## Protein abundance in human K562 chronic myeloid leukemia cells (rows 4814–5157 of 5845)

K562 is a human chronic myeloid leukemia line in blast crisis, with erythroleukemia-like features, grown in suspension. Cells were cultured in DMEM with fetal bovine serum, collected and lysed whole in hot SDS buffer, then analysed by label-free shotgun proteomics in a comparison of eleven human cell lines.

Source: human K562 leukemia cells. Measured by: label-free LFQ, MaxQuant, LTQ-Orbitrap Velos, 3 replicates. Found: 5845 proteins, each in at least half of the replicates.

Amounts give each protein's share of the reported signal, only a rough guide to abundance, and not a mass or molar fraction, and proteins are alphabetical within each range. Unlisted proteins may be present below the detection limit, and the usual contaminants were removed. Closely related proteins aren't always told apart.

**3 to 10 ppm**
- ABHD12 [Q8N2K0]
- ABRAXAS1 [Q6UWZ7]
- ACADS [P16219]
- ACOX3 [O15254]
- ACTR10 [Q9NZ32]
- ADAM9 [Q13443]
- ADGRE5 [P48960]
- ADSS1 [Q8N142]
- AEBP2 [Q6ZN18]
- AFF4 [Q9UHB7]
- AFTPH [Q6ULP2]
- AGA [P20933]
- AKT1S1 [Q96B36]
- ALG13 [Q9NP73]
- ALG9 [Q9H6U8]
- ALKBH7 [Q9BT30]
- ANKS1A [Q92625]
- AP1M2 [Q9Y6Q5]
- APTX [Q7Z2E3]
- ARG2 [P78540]
- ARHGAP12 [Q8IWW6]
- ARID3B [Q8IVW6]
- ARL15 [Q9NXU5]
- ARMC1 [Q9NVT9]
- ASCC1 [Q8N9N2]
- ATP8B1 [O43520]
- BACC1 [Q8IXM2]
- BCAR1 [P56945]
- BCL10 [O95999]
- BDH1 [Q02338]
- BPGM [P07738]
- BRCA1 [P38398]
- BRCA2 [P51587]
- BRF1 [Q92994]
- BRI3BP [Q8WY22]
- BRMS1 [Q9HCU9]
- BUD13 [Q9BRD0]
- C15orf40 [Q8WUR7]
- C1GALT1 [Q9NS00]
- C1orf52 [Q8N6N3]
- C3orf38 [Q5JPI3]
- C8orf33 [Q9H7E9]
- CA13 [Q8N1Q1]
- CALB2 [P22676]
- CAMK1 [Q14012]
- CAV2 [P51636]
- CCDC138 [Q96M89]
- CCDC85C [A6NKD9]
- CCDC91 [Q7Z6B0]
- CD151 [P48509]
- CD58 [P19256]
- CDC42EP4 [Q9H3Q1]
- CDCA3 [Q99618]
- CDCA7L [Q96GN5]
- CDCP1 [Q9H5V8]
- CENPH [Q9H3R5]
- CENPQ [Q7L2Z9]
- CEP131 [Q9UPN4]
- CERS6 [Q6ZMG9]
- CHCHD6 [Q9BRQ6]
- CHD9 [Q3L8U1]
- CHKA [P35790]
- CHMP1A [Q9HD42]
- CLP1 [Q92989]
- CNNM3 [Q8NE01]
- CNNM4 [Q6P4Q7]
- COA3 [Q9Y2R0]
- COMMD10 [Q9Y6G5]
- COMMD2 [Q86X83]
- COMMD8 [Q9NX08]
- COPS7A [Q9UBW8]
- COX7C [P15954]
- CPEB4 [Q17RY0]
- CPNE2 [Q96FN4]
- CREBBP [Q92793]
- CRIP2 [P52943]
- CRY1 [Q16526]
- CSNK1G3 [Q9Y6M4]
- CTSL [P07711]
- CTTNBP2NL [Q9P2B4]
- DAP [P51397]
- DDHD2 [O94830]
- DGKZ [Q13574]
- DHRS1 [Q96LJ7]
- DHRS4 [Q9BTZ2]
- DHRS7B [Q6IAN0]
- DLGAP4 [Q9Y2H0]
- DNAJB14 [Q8TBM8]
- DNAJB5 [O75953]
- DNAJC19 [Q96DA6]
- DNASE2 [O00115]
- DOCK1 [Q14185]
- ECE1 [P42892]
- ECT2 [Q9H8V3]
- EIF4EBP1 [Q13541]
- EPN1 [Q9Y6I3]
- ERG28 [Q9UKR5]
- EXT2 [Q93063]
- FAM118B [Q9BPY3]
- FAM234A [Q9H0X4]
- FAM83D [Q9H4H8]
- FANCA [O15360]
- FAR1 [Q8WVX9]
- FBXO3 [Q9UK99]
- FHL2 [Q14192]
- FKBPL [Q9UIM3]
- FN3KRP [Q9HA64]
- FNBP1L [Q5T0N5]
- FOXP4 [Q8IVH2]
- FUCA1 [P04066]
- FUNDC2 [Q9BWH2]
- GALNT1 [Q10472]
- GALNT6 [Q8NCL4]
- GCHFR [P30047]
- GDAP2 [Q9NXN4]
- GHITM [Q9H3K2]
- GIT1 [Q9Y2X7]
- GK/GK3 [P32189]
- GLIPR2 [Q9H4G4]
- GMEB1 [Q9Y692]
- GNB4 [Q9HAV0]
- GPAT3 [Q53EU6]
- GPATCH11 [Q8N954]
- GPCPD1 [Q9NPB8]
- GPSM1 [Q86YR5]
- GTF2A1 [P52655]
- GTSE1 [Q9NYZ3]
- GULP1 [Q9UBP9]
- hCG_2043597 [B3KNS4]
- HDDC3 [Q8N4P3]
- HIP1 [O00291]
- HIRIP3 [Q9BW71]
- HLA-C [P10321]
- HMGN2 [P05204]
- HOOK1 [Q9UJC3]
- HPS3 [Q969F9]
- HS1BP3 [Q53T59]
- HYPK [Q9NX55]
- IFI35 [P80217]
- IFRD1 [O00458]
- IKZF1 [Q13422]
- INPP4B [O15327]
- IPO13 [O94829]
- IRS2 [Q9Y4H2]
- IVD [P26440]
- KATNAL1 [Q9BW62]
- KCTD10 [Q9H3F6]
- KCTD9 [Q7L273]
- KDM1B [Q8NB78]
- KDM5A [P29375]
- KDSR [Q06136]
- KIAA1586 [Q9HCI6]
- KIAA2013 [Q8IYS2]
- KIF13A [Q9H1H9]
- KIF16B [Q96L93]
- KIF1C [O43896]
- KIFAP3 [Q92845]
- KMT2C [Q8NEZ4]
- KNSTRN [Q9Y448]
- KRAS [P01116]
- LCLAT1 [Q6UWP7]
- LEMD2 [Q8NC56]
- LIG4 [P49917]
- LMO7 [Q8WWI1]
- LPCAT4 [Q643R3]
- LPIN2 [Q92539]
- LRP1 [Q07954]
- LRRC1 [Q9BTT6]
- LRRC57 [Q8N9N7]
- LRRC58 [Q96CX6]
- MACROH2A2 [Q9P0M6]
- MAPK13 [O15264]
- MAZ [P56270]
- MCAM [P43121]
- MECR [Q9BV79]
- MED21 [Q13503]
- MED9 [Q9NWA0]
- Mgu [P10746]
- MICALL1 [Q8N3F8]
- MIER1 [Q8N108]
- MPDZ [O75970]
- MRGBP [Q9NV56]
- MRPS6 [P82932]
- MSI1 [O43347]
- MT-ND1 [P03886]
- MYO5A [Q9Y4I1]
- N4BP2 [Q86UW6]
- NAAA [Q02083]
- NAT1 [P18440]
- NAT14 [Q8WUY8]
- NDUFA2 [O43678]
- NEU3 [Q9UQ49]
- NFKB2 [Q00653]
- NFYC [Q13952]
- NHSL3 [Q9P206]
- NR2C2AP [Q86WQ0]
- NRDE2 [Q9H7Z3]
- NRM [Q8IXM6]
- NSD2 [O96028]
- NSL1 [Q96IY1]
- NSMCE2 [Q96MF7]
- NUBPL [Q8TB37]
- NUMBL [Q9Y6R0]
- PACSIN3 [Q9UKS6]
- PALM2AKAP2 [Q9Y2D5]
- PARP12 [Q9H0J9]
- PCYOX1L [Q8NBM8]
- PDE6D [O43924]
- PDZD11 [Q5EBL8]
- PEX3 [P56589]
- PHLDB1 [Q86UU1]
- PIGA [P37287]
- PIR [O00625]
- PKN3 [Q6P5Z2]
- PKP4 [Q99569]
- PLCB4 [Q15147]
- PLCL2 [Q9UPR0]
- PLEKHA5 [Q9HAU0]
- PLGRKT [Q9HBL7]
- PNPLA4 [P41247]
- POGLUT1 [Q8NBL1]
- PPCDC [Q96CD2]
- PPIP5K1 [Q6PFW1]
- PPL [O60437]
- PPP1R14A [Q96A00]
- PPP1R14B [Q96C90]
- PPP2R3A [Q06190]
- PRKRIP1 [Q9H875]
- PTEN [P60484]
- PTGFRN [Q9P2B2]
- PTP4A2 [Q12974]
- PTPMT1 [Q8WUK0]
- PTPRA [P18433]
- PTPRE [P23469]
- PYROXD1 [Q8WU10]
- R3HCC1L [Q7Z5L2]
- RAB3A [P20336]
- RAB3D [O95716]
- RAB6B [Q9NRW1]
- RAB9A [P51151]
- RAD54L2 [Q9Y4B4]
- RBM4B [Q9BQ04]
- RDH14 [Q9HBH5]
- RECQL5 [O94762]
- RFTN1 [Q14699]
- RGPD5/RGPD8 [Q99666]
- RIPK2 [O43353]
- RMDN2 [Q96LZ7]
- RNF220 [Q5VTB9]
- RNF25 [Q96BH1]
- RP5-1042K10.7-008 [B7ZB91]
- RP9 [Q8TA86]
- RPS6KB2 [Q9UBS0]
- RPUSD3 [Q6P087]
- RRAGA [Q7L523]
- RUBCN [Q92622]
- SAV1 [Q9H4B6]
- SCAMP1 [O15126]
- SCARB1 [Q8WTV0]
- SCPEP1 [Q9HB40]
- SDF2 [Q99470]
- SDHAF4 [Q5VUM1]
- SDHD [O14521]
- SDSL [Q96GA7]
- SEC24D [O94855]
- SERINC1 [Q9NRX5]
- SESN2 [P58004]
- SH3BP4 [Q9P0V3]
- SH3BP5L [Q7L8J4]
- SHOC2 [Q9UQ13]
- SHQ1 [Q6PI26]
- SIPA1L1 [O43166]
- SLC25A25 [Q6KCM7]
- SLC4A7 [Q9Y6M7]
- SLC9A6 [Q92581]
- SMAP1 [Q8IYB5]
- SMIM20 [Q8N5G0]
- SNAPIN [O95295]
- SNTB2 [Q13425]
- SNUPN [O95149]
- SPIN1 [Q9Y657]
- SPOP [O43791]
- SRC [P12931]
- SRGAP1 [Q7Z6B7]
- SRR [Q9GZT4]
- SRXN1 [Q9BYN0]
- STEEP1 [Q9H5V9]
- STK11 [Q15831]
- STK25 [O00506]
- STX6 [O43752]
- STX8 [Q9UNK0]
- STXBP4 [Q6ZWJ1]
- SULT2B1 [O00204]
- SYVN1 [Q86TM6]
- TAF10 [Q12962]
- TAP1 [Q03518]
- TBC1D17 [Q9HA65]
- TBC1D2 [Q9BYX2]
- TBP [P20226]
- TDRD7 [Q8NHU6]
- TEAD1 [P28347]
- TERF1 [P54274]
- THAP11 [Q96EK4]
- TIMM10B [Q9Y5J6]
- TIMM9 [Q9Y5J7]
- TLN2 [Q9Y4G6]
- TMBIM6 [P55061]
- TMEM106B [Q9NUM4]
- TMEM30A [Q9NV96]
- TMEM63B [Q5T3F8]
- TMEM68 [Q96MH6]
- TMX4 [Q9H1E5]
- TRAF7 [Q6Q0C0]
- TRAM2 [Q15035]
- TRAPPC10 [P48553]
- TRIM38 [O00635]
- TRIM5 [Q9C035]
- TSPAN14 [Q8NG11]
- TSPYL1 [Q9H0U9]
- TTPAL [Q9BTX7]
- UBE2C [O00762]
- UCKL1 [Q9NWZ5]
- UNC119 [Q13432]
- UPRT [Q96BW1]
- USP13 [Q92995]
- USP54 [Q70EL1]
- VAV2 [P52735]
- VLDLR [P98155]
- VMA21 [Q3ZAQ7]
- VPS37C [A5D8V6]
- VPS41 [P49754]
- WASHC1/WASH3P [A8K0Z3]
- WDR47 [O94967]
- WDR83 [Q9BRX9]
- YIPF4 [Q9BSR8]
- ZBTB43 [O43298]
- ZC3H8 [Q8N5P1]
- ZC3HAV1L [Q96H79]
- ZCCHC4 [Q9H5U6]
- ZFYVE21 [Q9BQ24]
- ZMYM1 [Q5SVZ6]
- ZNF280C [Q8ND82]
- ZNF346 [Q9UL40]
- ZNF512B [Q96KM6]